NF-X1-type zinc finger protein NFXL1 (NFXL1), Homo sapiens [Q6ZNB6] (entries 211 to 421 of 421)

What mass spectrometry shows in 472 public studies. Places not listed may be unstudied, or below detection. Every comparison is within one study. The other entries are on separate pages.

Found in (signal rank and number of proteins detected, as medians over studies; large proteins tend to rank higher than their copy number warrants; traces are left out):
- A549-hACE2 cells (Homo sapiens with Severe acute respiratory syndrome coronavirus 2); no. 3800 of 6700 (1 study)
- A549-hACE2 cells; no. 3800 of 6700 (1 study)
- mammary xenograft tumor (Homo sapiens with Mus musculus); no. 4200 of 8100 (1 study)
- ERα-CALUX cells; no. 3200 of 4700 (1 study)
- Calu-3 cells; no. 4000 of 7400 (1 study)
- PLB-985 cells; no. 3600 of 5900 (1 study)
- induced neurons; no. 4100 of 7600 (3 studies, 3000 to 4500)
- iPSC-derived astrocytes; no. 3900 of 6900 (2 studies, 3600 to 4300)
- PL-21 cells; no. 3600 of 5700 (1 study)
- MIA PaCa-2 cells; no. 3900 of 6900 (4 studies, 3400 to 4700)
- U2OS cells; no. 4000 of 7000 (6 studies, 2700 to 4100)
- double-positive cells; no. 3600 of 5800 (1 study)
- RPMI-8226 cells; no. 3700 of 6200 (2 studies, 2800 to 4700)
- SW1990 cells; no. 4000 of 7000 (1 study)
- RD cells; no. 4200 of 7700 (2 studies, 1600 to 6700)
- iPS cells; no. 4000 of 7100 (2 studies, 2900 to 5200)
- iPSC-derived midbrain progenitor cells; no. 3900 of 6700 (1 study)
- H460 cells; no. 3900 of 6500 (1 study)
- H441 cells; no. 4200 of 7700 (2 studies, 4000 to 4400)
- H1299 cells; no. 3700 of 5900 (2 studies, 2800 to 4600)
- HAP1 cells; no. 4100 of 7100 (8 studies, middle half 2100 to 4500)
- astrocytes; no. 3600 of 5600 (1 study)
- germinal vesicle oocytes; no. 3800 of 6000 (1 study)
- colorectal cancer organoids; no. 3800 of 6200 (1 study)
- U1 cells (Homo sapiens with Human immunodeficiency virus 1); no. 3900 of 6400 (1 study)
- ME-1 cells; no. 3700 of 5800 (1 study)
- CD4+ T cells; no. 4300 of 7700 (1 study)
- GP2d cells; no. 3800 of 6200 (1 study)
- pancreatic tumor; no. 4400 of 8200 (2 studies, 3800 to 5100)
- synovial membrane; no. 4100 of 7000 (1 study)
- cerebral organoids; no. 4000 of 6800 (3 studies, 3100 to 4100)
- thoracic aorta; no. 4000 of 6800 (1 study)
- THP-1 cells; no. 4000 of 6600 (2 studies, 3700 to 4300)
- bone marrow mesenchymal stromal cells; no. 3800 of 5800 (1 study)
- iPSC-derived neurons; no. 4200 of 7400 (4 studies, 3000 to 4400)
- K562 cells; no. 4300 of 7500 (9 studies, middle half 3700 to 4900)
- cultured adipocytes; no. 3800 of 6000 (1 study)
- HMC3 cells; no. 4500 of 8100 (2 studies, 3800 to 5100)
- Calu-3 cells (Homo sapiens with Severe acute respiratory syndrome coronavirus 2); no. 4300 of 7400 (1 study)
- WM239A cells; no. 4200 of 7200 (1 study)
- OCI-AML2 cells; no. 3900 of 6100 (1 study)
- OE33 cells; no. 3700 of 5500 (1 study)
- endothelial colony forming cells; no. 4600 of 8300 (1 study)
- MFM223 and MDA-MB-231 cells; no. 4200 of 6900 (1 study)
- SK-MEL-147 cells; no. 4500 of 8000 (1 study)
- monocyte-derived macrophages; no. 3800 of 5700 (1 study)
- pluripotent stem cells; no. 3900 of 5600 (1 study)
- pleura; no. 3800 of 5500 (1 study)
- JeKo-1 cells; no. 3800 of 5500 (1 study)
- astrocytes (Homo sapiens with Severe acute respiratory syndrome coronavirus 2); no. 3900 of 5600 (1 study)
- Caco-2 cells; no. 4400 of 7100 (2 studies, 4300 to 4500)
- iPSC-derived retinal pigment epithelium; no. 4500 of 7600 (1 study)
- KCNR cells; no. 4900 of 8700 (1 study)
- VL-17A cells; no. 4100 of 6100 (1 study)
- 2-cell embryo; no. 4100 of 6100 (1 study)
- prostate cancer organoids; no. 4400 of 7100 (1 study)
- SK-MEL-2 cells; no. 4200 of 6600 (1 study)
- iPSC-derived microglia; no. 4200 of 6500 (1 study)
- RS4;11 cells; no. 4000 of 5800 (1 study)
- GAMG cells; no. 4300 of 6600 (1 study)
- TT cells; no. 4700 of 8100 (1 study)
- exocrine pancreas; no. 4300 of 6700 (1 study)
- BT-549 cells; no. 4600 of 7500 (1 study)
- CD8+ CAR-T cells; no. 4300 of 6400 (1 study)
- pancreatic neuroendocrine neoplasm; no. 4500 of 7000 (1 study)
- KM12C cells; no. 4500 of 6800 (1 study)
- dermal fibroblasts; no. 4400 of 6400 (3 studies, 2500 to 4600)
- SKOV3-IP1 cells; no. 4300 of 6300 (1 study)
- lung; no. 5500 of 9800 (2 studies, 5400 to 5600)
- PANC-1 cells; no. 4900 of 7800 (3 studies, 3700 to 5200)
- placenta barrier model; no. 4700 of 7000 (1 study)
- mobilized peripheral blood CD34+ cells; no. 5100 of 8300 (1 study)
- MV4-11 cells; no. 4900 of 7400 (1 study)
- aortic endothelial cells; no. 5300 of 8600 (1 study)
- colorectal tumor; no. 5700 of 10000 (1 study)
- head and neck squamous cell carcinoma tumor; no. 5600 of 9200 (1 study)
- BLM cells; no. 5100 of 7700 (1 study)
- glioma stem cells; no. 5400 of 8500 (2 studies, 4200 to 6600)
- HUVEC; no. 5400 of 8500 (1 study)
- HEK293 Flp-In cells; no. 5400 of 8400 (1 study)
- A431 cells; no. 5300 of 7900 (1 study)
- leukemic stem/progenitor cells; no. 5300 of 7800 (1 study)
- cholangiocytes; no. 5200 of 7500 (1 study)
- liver endothelial cells; no. 5600 of 8400 (1 study)
- iPSC-derived macrophages; no. 5900 of 9100 (1 study)
- cardiac endothelial cells; no. 5700 of 8400 (1 study)
- blood outgrowth endothelial cells; no. 5700 of 8300 (1 study)
- LPS141 cells; no. 5700 of 8200 (1 study)
- brain endothelial cells; no. 5800 of 8500 (1 study)
- lung endothelial cells; no. 5900 of 8500 (1 study)

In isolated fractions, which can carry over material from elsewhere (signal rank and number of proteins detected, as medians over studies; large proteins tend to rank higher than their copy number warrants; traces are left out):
- HEK293T cells, SEC61b-positive ER membrane vesicles; no. 250 of 1700 (1 study)
- HEK293T cells, REEP5-positive ER membrane vesicles; no. 390 of 3700 (1 study)
- lung adenocarcinoma cell lines, membranes; no. 400 of 2200 (1 study)
- NGP cells, plasma membrane; no. 760 of 5500 (1 study)
- HEK293 cells, mitochondria; no. 800 of 3400 (3 studies, 700 to 930)
- H1299 cells, nuclear inclusions; no. 840 of 3300 (1 study)
- NLF cells, plasma membrane; no. 980 of 4300 (1 study)
- HEK293T cells, microsomes; no. 1200 of 5600 (1 study)
- IMR-5 cells, plasma membrane; no. 1100 of 4500 (1 study)
- fibroblasts, organelles (Homo sapiens with Murine respirovirus); no. 1500 of 6700 (1 study)
- fibroblasts, organelles; no. 1500 of 6700 (1 study)
- neuroblastoma xenograft, plasma membrane; no. 1300 of 4500 (1 study)
- fibroblasts, nucleus; no. 1600 of 6600 (1 study)
- fibroblasts, nucleus (Homo sapiens with Murine respirovirus); no. 1600 of 6600 (1 study)
- angular gyrus, sarkosyl-insoluble fraction; no. 1900 of 7500 (1 study)

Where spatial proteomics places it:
- endoplasmic reticulum; Flp-In 293 cells, MRC-5 cells, U2OS cells, liver, HEK293 cells, SGBS adipocytes, THP-1 cells, iNeurons, CFBE41o- cells, A549 cells

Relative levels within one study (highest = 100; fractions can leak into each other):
- HCC1954 cells 100, HCC1937 cells 85, SK-BR-3 cells 82, HCC1569 cells 71, down to BT-549 cells 55
- CAL-51 cells 100, HCC38 cells 88, HCC1419 cells 86, HCC1143 cells 85, down to SUM149PT cells 50
- HCC1599 cells 100, HCC2157 cells 94, SUM185PE cells 80, MDA-MB-231 cells 66, down to MDA-MB-468 cells 49
- induced pluripotent stem cells 100, embryoid bodies 70, foreskin fibroblasts 37
- embryonic stem cells 100, embryoid bodies 90, foreskin fibroblasts 56
- embryonic stem cells 100, embryoid bodies 79, foreskin fibroblasts 55
- Kasumi-1 cells 100, SKM-1 cells 67, HL-60 cells 39, MOLM-13 cells 29, down to HEL92.1.7 cells 5
- NALL-1 cells 100, HPB-ALL cells 98, ALL-PO cells 87, DND-41 cells 86, down to TANOUE cells 35
- SU.86.86 cells 100, KYSE-270 cells 29, TT cells 15, COR-L24 cells 1
- HCT116 cells 100, U2OS cells 65, HEK293T cells 55, RPE1 cells 49
- HPAC cells 100, Panc 10.05 cells 57, AsPC-1 cells 40, MIA PaCa-2 cells 33, down to SW1990 cells 25
- fractions of HEK293T cells: REEP5-positive ER membrane vesicles 100, microsomes 14, whole 5
- fractions of HEK293T cells: SEC61b-positive ER membrane vesicles 100, microsomes 30, whole 13

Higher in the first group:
- osteogenic induction for 14 days vs growth medium (day 0), mock control cells — human ASC/TERT1 adipose-derived mesenchymal stem cells carrying an empty vector — 2.1x (n=3)
- colon tumour vs non-tumour mucosa — extracellular vesicles isolated from the interstitium of human colon tissue — 3.6x (n=10)
- covalent PIN1 inhibitor CL41 vs DMSO — cultured human cells — 1.3x (n=2)
- Torin plus ATR inhibitor vs Torin alone — cultured human cells (FamC set) — 1.4x (n=4)
- hypoxia (1% O2, 1 week) vs normoxia (21% O2) — human HEK293 wild-type cells — 2.1x (n=3)
- 25 µM mitragynine (24 h) vs DMSO vehicle — human HT-29 colorectal adenocarcinoma cells — 1.7x (n=5)
- 50 µM mitragynine (24 h) vs DMSO vehicle — human HT-29 colorectal adenocarcinoma cells — 3.1x (n=5)
- MERS-CoV infection (24 h) vs mock — human Huh7 hepatoma cells — 1.3x (n=3)
- dengue virus 2 infection vs mock, in empty-vector control cells — human Huh7.5 hepatoma cells transduced with lentivirus — 2.1x (n=5)
- day 7 of differentiation vs day 0 iPSCs — human Ff-I01 iPSCs differentiated into hepatocyte-like cells in 2D culture — 2.4x (n=3)
- day 9 of differentiation vs day 0 iPSCs — human Ff-I01 iPSCs differentiated into hepatocyte-like cells in 2D culture — 2x (n=3)
- day 11 of differentiation vs day 0 iPSCs — human Ff-I01 iPSCs differentiated into hepatocyte-like cells in 2D culture — 2.4x (n=3)
- day 13 of differentiation vs day 0 iPSCs — human Ff-I01 iPSCs differentiated into hepatocyte-like cells in 2D culture — 2.2x (n=3); this study has 2 more such comparisons
- chronic BRAF-inhibitor resistant vs parental, both DMSO-treated — human K029A melanoma cells — 2.2x (n=3)
- imatinib-resistant ImR vs parental K562, both drug-free — human K562 chronic myeloid leukemia cells and their imatinib-resistant derivative ImR — 1.4x (n=4)
- venetoclax (6 h) vs vehicle — human Kasumi-1 cells — 1.4x (n=3)
- hepatocellular carcinoma tumor vs adjacent non-tumor tissue — liver tissue from patients with hepatocellular carcinoma — 1.7x (n=124)
- apalutamide-resistant vs parental — human LNCaP prostate cancer cells grown as 3D organoids in matrix — 2.2x (n=4)
- TR-57 (150 nM, 48 h) vs DMSO vehicle — human MDA-MB-231 triple-negative breast cancer cells — 1.9x (n=11)
- M2a (M-CSF, then IL-4 and IL-13) vs M1 (GM-CSF, then LPS and IFN-γ) — primary human monocyte-derived macrophages differentiated in vitro from blood CD14+ monocytes — quantified only in M2a (n=4)
- day 8 vs day 0 of neuronal induction, 2D culture — human ReNcell neural stem cells differentiated into neurons — 1.5x (n=2)
- palbociclib 6 days vs 2 days — human RPE1 cells arrested in G1 with palbociclib — 1.3x (n=3)
- 10 µM TBBPA vs DMSO (8 days) — in vitro differentiated human SGBS adipocytes — 2.4x (n=4)
- SW620 vs SW480 cells — human SW620 colorectal adenocarcinoma cells vs human SW480 colorectal adenocarcinoma cells — 2x (n=3)
- temozolomide for 6 days vs untreated — human U251 glioblastoma cells under continuous temozolomide treatment — 1.5x (n=5)

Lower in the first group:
- PeS-9 (4 µM, 48 h) vs DMSO vehicle — human 22Rv1 prostate cancer cells — 2.1x (n=3)
- cortical organoids (BrainPhys medium) vs undifferentiated iPSCs — 10-week cortical organoids differentiated from human induced pluripotent stem cells vs human induced pluripotent stem cells (UCLiOO017-A-1 line) — 2.2x (n=3)
- embryoid bodies vs iPSCs — embryoid bodies differentiated from human hi12 iPSCs vs human hi12 induced pluripotent stem cells — 1.4x (n=3)
- neoplastic parenchyma vs histologically healthy acinar parenchyma — microdissected parenchymal regions of pancreas from pancreatic ductal adenocarcinoma patients — 2.3x (n=9)
- gefitinib-resistant HCC827/GR vs parental HCC827 — human HCC827 lung adenocarcinoma cells — 2x (n=3)
- 40 µM berberine vs DMSO control — human HCT116 colon cancer cells — quantified only in control (n=3, technical repeats)
- KRAS G12D vs wild-type KRAS expression — human HEK293 Flp-In T-REx cells with tetracycline-induced KRAS-APEX2 fusion — 2.6x (n=3)
- KRAS G13D vs wild-type KRAS expression — human HEK293 Flp-In T-REx cells with tetracycline-induced KRAS-APEX2 fusion — 1.6x (n=3)
- COX6B1 knockout vs wild type — human HEK293 cells — 2x (n=3)
- chronic heat stress 39 °C for 1 day vs 37 °C, wild type — human HEK293T cells — 1.6x (n=3)
- chronic heat stress 39 °C for 4 days vs 37 °C, wild type — human HEK293T cells — 1.8x (n=3)
- chronic heat stress 39 °C for 1 day vs 37 °C, Hsp90α knockout — human HEK293T cells — 2.2x (n=3)
- chronic heat stress 39 °C for 4 days vs 37 °C, Hsp90α knockout — human HEK293T cells — 1.6x (n=3)
- chronic heat stress 39 °C for 1 day vs 37 °C, Hsp90β knockout — human HEK293T cells — 2x (n=3)
- induced hepatocytes vs iPSCs, both control — induced hepatocytes differentiated from human iPSCs in culture vs human induced pluripotent stem cells — 10x (n=5)
- day 2 vs day 0 of neuronal differentiation — H9 human embryonic stem cells differentiating into induced neurons by NGN2 induction — 1.4x (n=2)
- day 4 vs day 0 of neuronal differentiation — H9 human embryonic stem cells differentiating into induced neurons by NGN2 induction — 2.3x (n=2)
- day 6 vs day 0 of neuronal differentiation — H9 human embryonic stem cells differentiating into induced neurons by NGN2 induction — 2.6x (n=2)
- day 8 vs day 0 of neuronal differentiation — H9 human embryonic stem cells differentiating into induced neurons by NGN2 induction — 2.8x (n=2); this study has 2 more such comparisons
- day 60 vs day 5 of maturation, cTnC D65A mutant — human iPSC-derived cardiomyocytes — 3.2x (n=3)
- day 3 of neuronal differentiation vs undifferentiated iPSCs — human KOLF2.1J iPSCs differentiated into neurons in culture — 1.8x (n=5)
- day 3 vs day 0 of doxycycline-induced NGN3 differentiation — human NGN3-inducible iPSC-derived neurons (NGN3m line) differentiated in culture — 1.5x (n=3)
- differentiation day 3 (72 h) vs proliferating myoblasts (day -1) — immortalized human KM155C25 skeletal muscle satellite cells — 1.3x (n=3)
- differentiation day 4 (96 h) vs proliferating myoblasts (day -1) — immortalized human KM155C25 skeletal muscle satellite cells — 1.4x (n=3)
- hepatocellular carcinoma vs intrahepatic cholangiocarcinoma on normal liver — fresh-frozen tumour tissue from patients with liver or bile duct cancers — 5.4x (n=6)
- CL1-5 cell line vs CL1-0 cell line — membrane proteins from human lung adenocarcinoma cell lines — 5.5x (n=3)
- CD44 siRNA knockdown vs control — human MDA-MB-231 breast cancer cells — 1.6x (n=3)
- palbociclib (7 days) vs DMSO, in serum-containing medium — human MDA-MB-231 breast cancer cells — 1.5x (n=2)
- palbociclib (7 days) vs DMSO, serum-free medium for the last 24 h — human MDA-MB-231 breast cancer cells — 1.4x (n=3)
- M1 polarization (LPS + IFN-gamma) vs M2 polarization (IL-4 + IL-13) — in vitro polarized macrophages derived from blood monocytes of healthy donors — 4.1x (n=3)
- STAU1 knockdown vs control — human RD embryonal rhabdomyosarcoma cells — 6.5x (n=3)
- CTCF degradation by IAA (48 h) vs untreated — human SEM B-cell acute lymphoblastic leukemia cells carrying an auxin-inducible degron on CTCF — 1.5x (n=3)
- hypoxia vs normoxia, both at pH 6.4 — human SW1222 colorectal cancer cells — 7.2x (n=3)
- acidic pH 6.4 vs pH 7.4, both in hypoxia — human SW1222 colorectal cancer cells — 6.9x (n=3)
- PMA-differentiated M0 macrophages vs undifferentiated THP-1 monocytes — PMA-differentiated human THP-1 macrophages vs human THP-1 cells — 1.7x (n=3)

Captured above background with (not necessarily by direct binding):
- GFP-USP11(C318S) pull-down vs GFP alone — anti-GFP pull-downs from human 293 cells — quantified only in USP11 C318S (n=3)
- RAF1 catalytic domain-TurboID vs GFP-TurboID, both serum starved for 20 h — streptavidin pull-downs of biotinylated proteins from human cells with doxycycline-inducible TurboID fusions — 3.6x (n=3)
- PHB2-BirA*-Flag pull-down vs BirA*-Flag alone — streptavidin pull-downs from human cultured cells expressing BirA*-Flag fusions — 3.2x (n=3)
- anti-PDZD8 immunoprecipitation vs no-antibody control — immunoprecipitates from DSP-crosslinked human HCT116 cells — 8.2x (n=3)
- anti-Protrudin immunoprecipitation vs no-antibody control — immunoprecipitates from DSP-crosslinked human HCT116 cells — 15x (n=3)
- RPN11-tag pull-down vs untagged wild-type control, both crosslinked — streptavidin pull-downs from human HCT116 cells — 2.1x (n=2)
- Kir2.1 Δ314-315 mutant BioID vs transmembrane control BioID — BirA*-FLAG bait BioID streptavidin pull-downs from human Flp-In T-REx 293 cells — quantified only in Kir2.1 mutant (n=3)
- SLC6A8 wild-type pull-down vs GFP alone — Strep-Tactin pull-downs from human HEK293 Jump-In cells expressing Strep-HA tagged bait — 8.2x (n=2)
- COA1-FLAG pull-down vs parental cells without FLAG, Triton X-100 solubilisation — anti-FLAG pull-downs from human HEK293T cells — 2.6x (n=3)
- APEX2-SEC12 vs APEX2 alone, in parental cells — human 293T cells expressing APEX2 alone or APEX2-tagged ER exit site components — quantified only in PAR SEC12 (n=4)
- TurboID-TMEM120A vs TurboID-NES — streptavidin pull-downs from ER membrane fractions of human HEK293T cells treated with oleic acid — 4.9x (n=3)
- IRE1α-TurboID vs V5-TurboID control, both with tunicamycin — streptavidin pull-downs of biotinylated proteins from human HMC-1.2 mast cell leukemia cells expressing IRE1α-TurboID vs streptavidin pull-downs of biotinylated proteins from human HMC-1.2 mast cell leukemia cells expressing V5-TurboID — quantified only in IRE1a TM (n=3)
- StcE E447D pull-down vs unenriched lysate — StcE E447D mucin pull-downs from human K562 leukemia cell lysate vs human K562 leukemia cell lysate — 67x (n=3)
- SLAP-Flag pull-down vs control pull-down — anti-Flag pull-downs from human SW620 colorectal cancer cells — 2.7x (n=3)

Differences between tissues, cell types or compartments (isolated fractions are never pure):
- milk fat globule membrane fraction vs intact milk fat globules — washed milk fat globules from human breast milk — 5.3x higher (n=12)
- membrane/organelle fraction vs cytosol, resting cells — Homo sapiens CD4+ T cells — 4.3x higher (n=3)
- fibroblasts vs iPSCs — Homo sapiens — 2.7x lower (n=3)
- foreskin fibroblasts vs H9 embryonic stem cells — Homo sapiens — 1.8x lower (n=3)
- foreskin fibroblasts vs HS980 embryonic stem cells — Homo sapiens — 1.8x lower (n=3)
- microsomes vs cell lysate — human HEK293T cells expressing cleavable epitope-tagged SEC61b — 2.1x higher (n=3)
- HT-29 cells vs iPSCs — Homo sapiens — 1.3x lower (n=3)
- hiPS cells vs HEK293 cells, both carrying inducible KRAB-dCas9 — Homo sapiens — 3.7x lower (n=3)

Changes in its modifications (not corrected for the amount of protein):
- K400 acetylation (Q6ZNB6): MS-275 (3 µM, 24 h) vs untreated — human HAP1 cells — 1.3x higher (n=3)
- S50 phosphorylation (Q6ZNB6): 30 min anti-IgM stimulation vs unstimulated, both with DMSO solvent — human BL-2 Burkitt lymphoma cells — 1.4x lower (n=2)
- S50 phosphorylation (Q6ZNB6): LB-100 (4 µM, 12 h) vs untreated — human SW-480 colorectal adenocarcinoma cells — 2.8x higher (n=4)
- S65 phosphorylation (Q6ZNB6): HBSS starvation (1 h) vs fed DMEM — human A549 cells — 1.5x lower (n=6)
- S65 phosphorylation (Q6ZNB6): 30 min anti-IgM stimulation vs unstimulated, both with DMSO solvent — human BL-2 Burkitt lymphoma cells — 1.4x lower (n=2)
- S65 phosphorylation (Q6ZNB6): cisplatin for 24 h vs untreated, V5-CT45 cells — human OVCAR5 ovarian cancer cells — 1.6x lower (n=4)
- S65 phosphorylation (Q6ZNB6): LB-100 (4 µM, 12 h) vs untreated — human SW-480 colorectal adenocarcinoma cells — 2.1x higher (n=4)
- S65 phosphorylation (Q6ZNB6): 10 µM ALGERNON (72 h) vs untreated — human U251 glioblastoma cells — 1.6x higher (n=4)
- S835 phosphorylation (Q6ZNB6): USP7 inhibitor (2 h) vs untreated — human retinal pigment epithelial cells — 1.5x higher (n=3)
- S835 phosphorylation (Q6ZNB6): USP7 inhibitor (4 h) vs untreated — human retinal pigment epithelial cells — 1.5x higher (n=2)